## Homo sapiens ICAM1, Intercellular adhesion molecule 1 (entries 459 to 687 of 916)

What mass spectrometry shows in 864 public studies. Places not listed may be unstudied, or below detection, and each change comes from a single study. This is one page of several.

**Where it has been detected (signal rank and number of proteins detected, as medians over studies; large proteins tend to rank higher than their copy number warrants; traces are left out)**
- trophectoderm-like cells  rank 4800 of 8600 (1 study)
- peripheral blood AML blasts  rank 3800 of 5500 (1 study)
- SET-2 cells  rank 4000 of 5900 (1 study)
- N/TERT-1 keratinocytes  rank 4300 of 6900 (1 study)
- NALM-6 cells  rank 4700 of 8100 (1 study)
- iPSC-derived midbrain progenitor cells  rank 4200 of 6700 (1 study)
- KM12C cells  rank 4300 of 6800 (1 study)
- BLM cells  rank 4700 of 7700 (1 study)
- HFFF-TERT fibroblasts (Homo sapiens with human cytomegalovirus)  rank 4000 of 5800 (1 study)
- cancer cell lines  rank 4300 of 6600 (1 study)
- choroid plexus organoids  rank 4200 of 6300 (1 study)
- Jurkat cells  rank 4400 of 6500 (1 study)
- HT-29 cells  rank 5000 of 8300 (4 studies, 3600 to 6300)
- mobilized peripheral blood CD34+ cells  rank 5000 of 8300 (1 study)
- CD34+ hematopoietic stem/progenitor cells  rank 4600 of 7000 (1 study)
- giant cell tumor of bone cells  rank 4800 of 7000 (1 study)
- LS1034 cells  rank 5200 of 7900 (1 study)
- 1321N1 cells  rank 6200 of 11000 (1 study)
- medulloblastoma  rank 5300 of 7700 (2 studies, 5000 to 5600)
- embryoid bodies  rank 5900 of 9500 (1 study)
- SK-MEL-147 cells  rank 5400 of 8000 (1 study)
- medulloblastoma tumor  rank 5700 of 8300 (1 study)

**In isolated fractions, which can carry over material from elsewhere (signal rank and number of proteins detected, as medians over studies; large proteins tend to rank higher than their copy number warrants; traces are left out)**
- RPMI 8226 cells, cell surface  rank 4 of 2900 (2 studies, 2 to 6)
- myeloma cell lines, cell surface  rank 4 of 850 (1 study)
- ARH-77 cells, cell surface  rank 12 of 2500 (1 study)
- OVCAR-8 cells, cell surface  rank 10 of 1300 (1 study)
- L363 cells, cell surface  rank 15 of 3000 (1 study)
- PANC-1 cells, cell surface  rank 11 of 1400 (1 study)
- HF-TERT fibroblasts, cell surface (Homo sapiens with human cytomegalovirus)  rank 12 of 1700 (1 study)
- AMO-1 cells, cell surface  rank 19 of 2600 (3 studies, 5 to 19)
- monocytes, cell surface  rank 10 of 500 (1 study)
- EBV B lymphoblastoid cells, cell surface  rank 29 of 2700 (1 study)
- BJAB cells, cell surface  rank 19 of 940 (1 study)
- plasma cells, cell surface  rank 37 of 3500 (1 study)
- MT-2 cells, extracellular vesicles (Homo sapiens with human T-lymphotropic virus 1)  rank 16 of 570 (1 study)
- HFFF-TERT fibroblasts, cell surface  rank 29 of 1900 (2 studies, 21 to 37)
- C91/PL cells, virions (Homo sapiens with Human T-lymphotropic virus 1)  rank 35 of 2100 (1 study)
- lung, extracellular vesicles  rank 33 of 1800 (1 study)
- BV-173 cells, cell surface  rank 47 of 2500 (1 study)
- CD138+ myeloma plasma cells, cell surface  rank 24 of 510 (1 study)
- myeloma plasma cells, cell surface  rank 48 of 2000 (1 study)
- SEM cells, cell surface  rank 61 of 2400 (1 study)
- TOM-1 cells, cell surface  rank 73 of 2300 (1 study)
- natural killer cells, extracellular vesicles  rank 45 of 700 (1 study)
- pancreatic cancer cell lines, cell surface  rank 110 of 3600 (1 study)
- KOPN-8 cells, cell surface  rank 100 of 2100 (1 study)
- MDA-MB-231 cells, cell surface  rank 42 of 310 (2 studies, 36 to 47)
- B-ALL cell lines, cell surface  rank 67 of 750 (1 study)
- B cells, cell surface (Homo sapiens with Human gammaherpesvirus 4)  rank 56 of 410 (1 study)
- nasal epithelial cells, mucus  rank 180 of 4000 (1 study)
- REH cells, cell surface  rank 150 of 2300 (1 study)
- HaCaT cells, cell surface  rank 100 of 1100 (1 study)
- P493-6 cells, membranes  rank 170 of 2700 (1 study)
- blood plasma, perchloric acid-soluble fraction  rank 85 of 660 (1 study)
- pancreatic stellate cells, cell surface  rank 140 of 1800 (1 study)
- bronchial epithelial cells, mucus  rank 210 of 4000 (1 study)
- bronchoalveolar lavage fluid, depleted of abundant proteins  rank 120 of 1200 (2 studies, 46 to 190)
- CD14+ monocytes, cell surface  rank 76 of 500 (1 study)
- virions (Zaire ebolavirus with Homo sapiens)  rank 200 of 3300 (1 study)
- PANC-1 cells, extracellular vesicles  rank 190 of 2500 (1 study)
- MDA-MB-231 cells, membranes  rank 260 of 4300 (1 study)
- BEL-1 cells, cell surface  rank 200 of 2300 (1 study)
- MDA-MB-231 cells, extracellular vesicles  rank 150 of 1200 (3 studies, 37 to 240)
- B cells, cell surface  rank 87 of 380 (1 study)
- ARPE-19 cells, early endosomes  rank 230 of 2600 (1 study)
- glomerulus, cellular fraction  rank 230 of 2300 (1 study)
- kidney organoids, cell surface  rank 89 of 350 (1 study)
- HepG2 cells, mitochondria  rank 200 of 1700 (1 study)
- K562 cells, extracellular vesicles  rank 200 of 1700 (2 studies, 150 to 250)
- blood plasma, depleted of abundant proteins  rank 150 of 1000 (10 studies, middle half 83 to 240)
- A3.01 cells, extracellular vesicles  rank 140 of 770 (1 study)
- amniotic fluid, depleted of abundant proteins (Homo sapiens with Human cytomegalovirus)  rank 150 of 960 (1 study)
- ARPE-19 cells, extracellular vesicles  rank 200 of 1700 (1 study)
- brain microvascular endothelial cells, extracellular vesicles (Homo sapiens with Escherichia coli)  rank 170 of 1200 (1 study)
- CD8+ T cells, extracellular vesicles  rank 120 of 580 (1 study)
- placental mesenchymal stromal cells, extracellular vesicles  rank 150 of 880 (1 study)
- THP-1 cells, cell surface  rank 120 of 540 (1 study)
- regulatory T cells, extracellular vesicles  rank 150 of 840 (1 study)
- MM.1S cells, cell surface  rank 290 of 2900 (1 study)
- iPSC-derived astrocytes, extracellular vesicles  rank 320 of 3600 (1 study)
- brain microvascular endothelial cells, extracellular vesicles  rank 220 of 1500 (1 study)
- RS4;11 cells, cell surface  rank 300 of 2600 (1 study)
- ascites, extracellular vesicles  rank 230 of 1600 (2 studies, 160 to 310)
- metastatic melanoma tissue, extracellular vesicles  rank 450 of 6000 (1 study)
- HUVEC, extracellular vesicles (Homo sapiens with Zika virus)  rank 160 of 660 (1 study)
- IMR-90 cells, lysosomes  rank 220 of 1300 (1 study)
- SW480 cells, extracellular vesicles  rank 250 of 1600 (2 studies, 240 to 270)
- CD4+ T cells, extracellular vesicles  rank 200 of 1000 (1 study)
- PANC-1 cells, culture medium  rank 260 of 1600 (3 studies, 140 to 340)
- pancreatic cancer cell lines, culture medium  rank 270 of 1800 (1 study)
- PC-3 cells, extracellular vesicles  rank 190 of 830 (2 studies, 100 to 270)
- 16HBE14o- cells, extracellular vesicles  rank 190 of 830 (1 study)
- BxPC-3 cells, extracellular vesicles (Homo sapiens with Rattus norvegicus)  rank 210 of 960 (1 study)
- lung, soluble fraction  rank 330 of 2300 (1 study)
- primary NK cells, extracellular vesicles  rank 290 of 1700 (1 study)
- retinal pigment epithelium, mitochondria-enriched fraction  rank 460 of 4100 (1 study)
- virions (Human betaherpesvirus 5 with Homo sapiens)  rank 350 of 2300 (2 studies, 330 to 360)
- MCF10A cells, extracellular vesicles  rank 270 of 1300 (2 studies, 170 to 370)
- iPSC-derived astrocytes, extracellular vesicles (Homo sapiens with JC polyomavirus)  rank 440 of 3600 (1 study)
- blood serum, depleted of abundant proteins  rank 260 of 1100 (4 studies, 73 to 310)
- trophectoderm stem cells, extracellular vesicles  rank 380 of 2300 (1 study)
- cardiac progenitor cells, extracellular vesicles  rank 300 of 1300 (1 study)
- Caco-2 cells, extracellular vesicles  rank 340 of 1700 (1 study)
- Caco-2 cells, culture medium  rank 390 of 2200 (1 study)
- SW480 cells, culture medium  rank 600 of 5100 (1 study)
- A549 cells, early endosomes (Homo sapiens with Influenza A virus)  rank 740 of 7400 (1 study)
- SUP-B15 cells, cell surface  rank 420 of 2300 (1 study)
- bone marrow mesenchymal stem cells, culture medium  rank 250 of 870 (1 study)
- A549 cells, late endosomes (Homo sapiens with Influenza A virus)  rank 750 of 7200 (1 study)
- amniotic fluid, extracellular vesicles  rank 510 of 3400 (3 studies, 200 to 640)
- colorectal cancer organoids, culture medium  rank 550 of 3700 (1 study)
- vascular smooth muscle cells, extracellular vesicles  rank 580 of 3900 (1 study)
- THP-1 macrophages, lipid droplets  rank 370 of 1600 (1 study)
- MDA-MB-231 cells, nucleus  rank 660 of 4600 (1 study)
- Huh7 cells, culture medium  rank 380 of 1400 (1 study)
- lung cancer cell lines, culture medium  rank 660 of 4100 (1 study)
- COLO 205 cells, extracellular vesicles  rank 470 of 2100 (1 study)
- SH-SY5Y cells, mitochondria  rank 570 of 3000 (1 study)
- MDA-MB-468 cells, culture medium  rank 530 of 2400 (1 study)
- MIHA cells, extracellular vesicles  rank 460 of 1800 (1 study)
- white matter, extracellular vesicles  rank 640 of 3500 (1 study)
- N/TERT keratinocytes, cell surface  rank 590 of 2800 (1 study)
- 16HBE14o- cells, microvesicles (Homo sapiens with Mycobacteroides abscessus)  rank 750 of 4500 (1 study)
- kidney tubulointerstitium, cellular fraction  rank 500 of 2000 (1 study)
- Jurkat cells, extracellular vesicles  rank 780 of 4600 (1 study)
- Huh7 cells, cytoplasm  rank 880 of 5700 (1 study)
- fibroblasts, organelles (Homo sapiens with Murine respirovirus)  rank 1000 of 6700 (1 study)
- HT-29 cells, extracellular vesicles  rank 610 of 2300 (1 study)
- ARPE-19 cells, late endosomes  rank 630 of 2400 (1 study)
- MDA-MB-231 cells, culture medium  rank 680 of 2700 (1 study)
- K562 cells, lysosomes  rank 800 of 3700 (1 study)
- engineered vascular tissue, soluble extract  rank 1200 of 8100 (1 study)
- IMR-90 cells, soluble fraction  rank 1200 of 7100 (1 study)
- iPSC-derived cardiac fibroblast matrix, decellularized extracellular matrix  rank 1100 of 5700 (1 study)
- 16HBE14o- cells, microvesicles  rank 940 of 3800 (1 study)
- HUVEC, culture medium  rank 850 of 3100 (1 study)
- foreskin fibroblasts, nucleus  rank 1000 of 4500 (1 study)
- K562 cells, mitochondria  rank 860 of 3100 (1 study)
- fibroblasts, nucleus (Homo sapiens with Murine respirovirus)  rank 1300 of 6600 (1 study)
- iPSC-derived astrocytes, culture medium  rank 910 of 3100 (1 study)
- spinal cord, synaptoneurosomes  rank 1200 of 5500 (1 study)
- LS1034 cells, culture medium  rank 1300 of 5700 (1 study)
- retina, RIPA buffer extract  rank 1200 of 4600 (1 study)
- cancer-associated fibroblasts, culture medium  rank 1200 of 4100 (1 study)

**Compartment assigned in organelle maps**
- plasma membrane  MRC-5 cells, fibroblasts, HFFF2 cells, SGBS preadipocytes, THP-1 cells, CFBE41o- cells, A549 cells

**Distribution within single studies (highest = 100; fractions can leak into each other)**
- kidney cancer cell lines 100, pleura cancer cell lines 74, skin cancer cell lines 63, thyroid cancer cells 61, down to soft tissue cancer cell lines 8
- HBMEC/ciB cells plasma membrane 100, hCMEC/D3 cells plasma membrane 65, HBMEC/ciB cells crude membranes 51, hCMEC/D3 cells crude membranes 35
- BT-549 cells 100, HCC1569 cells 77, HCC1937 cells 37, HCC1187 cells 20, down to SK-BR-3 cells 13
- BT-20 cells 100, SUM149PT cells 47, MDA-MB-157 cells 29, CAL-51 cells 19, down to T47D cells 10
- MDA-MB-468 cells 100, MDA-MB-231 cells 83, BT-549 cells 60, HCC1937 cells 46, down to HCC1599 cells 28
- hepatic stellate cells 100, Kupffer cells 53, hepatocytes 16, liver sinusoidal endothelial cells 16
- foreskin fibroblasts 100, embryoid bodies 16, induced pluripotent stem cells 13
- RKO cells 100, HT-29 cells 41, induced pluripotent stem cells 32
- A-498 cells 100, ECRF24 cells 40, Caki-1 cells 37
- EBV B lymphoblastoid cells cell surface 100, SEM cells cell surface 53, BV-173 cells cell surface 50, TOM-1 cells cell surface 42, down to SUP-B15 cells cell surface 5
- SD-1 cells 100, NB4 cells 39, U-937 cells 22, KG-1 cells 16, down to OCI-AML3 cells 1
- SH-4 cells 100, RPMI-7951 cells 74, A375 cells 49, SK-MEL-1 cells 35, down to G-361 cells 26
- COG-LL-356h cells 100, CCRF-SB cells 72, MN-60 cells 71, TANOUE cells 41, down to MOLT-13 cells 8
- KYSE-270 cells 100, TT cells 23, COR-L24 cells 9, SU.86.86 cells 6
- fractions of trophectoderm stem cells: extracellular vesicles 100, nanovesicles 11, whole 6
- skull 100, vertebra 80, pelvis 48
- stromal vascular fraction 100, white adipose tissue 59
- PLC/PRF/5 cells 100, PH5CH hepatocytes 90, Huh7 cells 81, HepG2 cells 61, down to SNU-182 cells 1
- SK-MEL-2 cells 100, A431 cells 72, K562 cells 69, NCI-H1975 cells 62, down to MCF7 cells 8
- U266 cells extracellular vesicles 100, MM.1S cells extracellular vesicles 5, H929 cells extracellular vesicles 1
- lung cancer cell lines culture medium 100, cancer-associated fibroblasts culture medium 46, colorectal cancer cell lines culture medium 44, pancreatic cancer cell lines culture medium 29
- PANC-1 cells 100, Panc 10.05 cells 27, SW1990 cells 6, HPAC cells 2, down to MIA PaCa-2 cells 1
- HepG2 cells 100, K562 cells 14, RKO cells 7, MCF7 cells 2, down to Jurkat cells 1
- PLC/PRF/5 cells 100, PH5CH-LTm cells 92, PH5CH cells 89, PH5CM-LTb1 cells 89, down to SNU-182 cells 1
- NCI-H23 cells culture medium 100, NCI-H1975 cells culture medium 33, NCI-H1437 cells culture medium 7
- GIN31 cells 100, GIN8 cells 20, GIN28 cells 11, astrocytes 9
- GIN31 cells membranes 100, GIN28 cells membranes 92, GIN8 cells membranes 50, astrocytes membranes 22
- JHOC-5 cells 100, CaOV3 cells 84, ES-2 cells 9, KURAMOCHI cells 6, down to NIH:OVCAR-3 cells 3
- MOLM-16 cells 100, K562 cells 66, NOMO-1 cells 24
- MDA-MB-231 cells 100, BT-549 cells 56, MCF10A cells 4
- fractions of MDA-MB-231 cells: large extracellular vesicles 100, small extracellular vesicles 89, motile vesicles 88, blebbisomes 40

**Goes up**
- human A1847 ovarian cancer cells; dBET6-resistant vs parental: 1.9× (n=4)
- human A375 melanoma cells; A922500 (DGAT1 inhibitor, 72 h) vs untreated: 1.5× (n=3)
- human A375 melanoma cells; gemcitabine (20 nM, 24 h) vs untreated: 1.8× (n=3)
- BRAF-inhibitor-resistant human A375R melanoma cells selected with PLX4032; CR-1-31-B (10 nM, 36 h) vs DMSO: 1.7× (n=4)
- human A549 cells; NS1 G184R vs NS1 G184 virus (dsRNA-binding mutant, F103/M106 background): quantified only in dsRBD mutant FM G184R (n=6)
- human A549 cells; influenza A virus infection (18 h) vs mock: 12× (n=3)
- human A549 lung epithelial cells carrying an ISG15-promoter Renilla reporter (AIR cells); IFN-beta deltaS13 10x vs mock: 2.1× (n=3)
- primary human alveolar type 2 epithelial cells cultured in decellularized human lung slices (newly synthesized proteins); TGF-β1 (2 ng/ml, days 7-13) vs untreated, both at day 13: 5.3× (n=4)
- human acute myeloid leukaemia cells; TGS1 knockdown vs control shRNA: 3.1× (n=3)
- albumin-depleted amniotic fluid from pregnant women; about 26 weeks vs about 20 weeks of gestation: 3.1× (n=7)
- albumin-depleted amniotic fluid from pregnant women; about 31-33 weeks vs about 20 weeks of gestation: 3.3× (n=7)
- extracellular vesicles isolated from human amniotic fluid; term vs second trimester gestation: 18× (n=6)
- culture medium of human articular cartilage explants; inflammatory cytokines (TNF-alpha, IL-6, sIL-6R) vs untreated: 21× (n=3, technical repeats)
- culture medium of human articular cartilage explants; cytokines plus injury vs untreated: 8.9× (n=3, technical repeats)
- ascending colon biopsies from pediatric patients; Crohn's disease affected area vs control: 2.2× (n=32)
- ascending colon biopsies from pediatric patients; ulcerative colitis affected area vs control: 3× (n=30)
- immortalized fetal human astrocytes (SV40); interferon-gamma vs untreated: 4.1× (n=3)
- primary B cells isolated from human peripheral blood and cultured; EBV infection (2 days) vs uninfected: 1.4× (n=3)
- primary B cells isolated from human peripheral blood and cultured; EBV infection (4 days) vs uninfected: 1.4× (n=3)
- primary B cells isolated from human peripheral blood and cultured; EBV infection (7 days) vs uninfected: 2.4× (n=3)
- primary B cells isolated from human peripheral blood and cultured; EBV infection (14 days) vs uninfected: 3.9× (n=3)
- primary B cells isolated from human peripheral blood and cultured; EBV infection (28 days) vs uninfected: 4.2× (n=3)
- human BEAS-2B bronchial epithelial cells; Streptococcus pneumoniae D39 infection (16 h) vs uninfected: 3.4× (n=3)
- blood plasma of infants; biliary atresia vs healthy controls: 4.3× (n=9)
- blood plasma of children, depleted of 12 abundant proteins; bacterial infection vs viral infection: 1.8× (n=38)
- serum extracellular vesicles from healthy adult volunteers in a TB risk study; activated TB vs controls: 1.6× (n=16)
- extracellular vesicles isolated from human serum; tuberculosis at diagnosis vs controls: 1.6× (n=16)
- serum from human adults; ARDS vs healthy controls: 2.8× (n=5)
- brain tissue from human donors; c9+FTLD-TDP vs healthy control: 4.1× (n=10)
- cultured human brain endothelial cells; interferon gamma vs untreated: 3.5× (n=3)
- primary human brain microvascular endothelial cells expanded in culture; 100 µM paraquat (24 h) vs untreated: 4.1× (n=3)
- primary normal human bronchial epithelial cells (NHBE) grown in culture; SARS-CoV infection vs mock, both vehicle-treated: 2.4× (n=6)
- primary normal human bronchial epithelial cells (NHBE) grown in culture; SARS-CoV-2 infection vs mock, both vehicle-treated: 4.9× (n=6)
- human BT-549 breast cancer cells vs human MCF-10A breast epithelial cells; BT-549 triple-negative breast cancer cells vs non-tumorigenic MCF-10A cells: 13× (n=9)
- human Caco-2 cells; TNFa-mix vs untreated: 34× (n=6)
- human Calu-3 lung adenocarcinoma cells; ancestral SARS-CoV-2 (7 days) vs UV-inactivated ancestral virus: 1.5× (n=3)
- human Calu-3 lung adenocarcinoma cells; ancestral SARS-CoV-2 (7 days) vs not infected: 1.5× (n=3)
- human Calu-3 lung adenocarcinoma cells; alpha variant SARS-CoV-2 (7 days) vs not infected: 1.5× (n=3)
- engineered cardiac microtissues from human embryonic stem cell-derived cardiomyocytes and fibroblasts; hESC-macrophage engraftment vs no macrophages, day 3: 2.1× (n=7)
- engineered cardiac microtissues from human embryonic stem cell-derived cardiomyocytes and fibroblasts; hESC-macrophage engraftment vs no macrophages, day 14: 1.6× (n=9)
- human CD4+ T cells infected in vitro with wild-type HIV-1; tazemetostat vs DMSO, wild-type HIV-1 infection: 1.8× (n=6)
- cerebrospinal fluid from human patients; subarachnoid hemorrhage vs control: 1.4× (n=4)
- choroid plexus organoids grown from a human stem cell line; 1% O2 for 24 h then 24 h normoxia vs healthy normoxia: 2.2× (n=9)
- extracellular vesicles isolated from the interstitium of human colon tissue; colon tumour vs non-tumour mucosa: 3× (n=10)
- formalin-fixed paraffin-embedded tissue from colorectal cancer patients; primary colorectal cancer tumour vs normal colon tissue: 1.9× (n=16)
- colon mucosa from surgical resections of humans; inflamed Crohn's disease vs non-IBD control: 2.6× (n=8)
- colorectal cancer patient-derived organoid cells expanded in culture; interferon gamma (600 ng/ml, 48 h) vs DMSO vehicle control: 34× (n=3)
- colorectal carcinoma tissue vs colorectal adenoma tissue; colorectal cancer vs adenoma: 2.4× (n=30)
- colorectal adenocarcinoma tissue of colorectal cancer patients vs colonic mucosa of colorectal cancer patients; colorectal adenocarcinoma vs matched benign colonic mucosa: 1.6× (n=15)
- primary human coronary artery endothelial cells cultured for 7 days; 1% O2 vs 20% O2 for 7 days: 18× (n=5)
- cultured human cancer cells carrying mutant p53 R273H; p62 knockdown vs control shRNA: 2× (n=2)
- cultured human cancer cells carrying mutant p53 R273H; p53 and p62 double knockdown vs control shRNA: 2× (n=2)
- cultured human cells; FBL knockdown vs scrambled control, 48 h: 1.5× (n=3)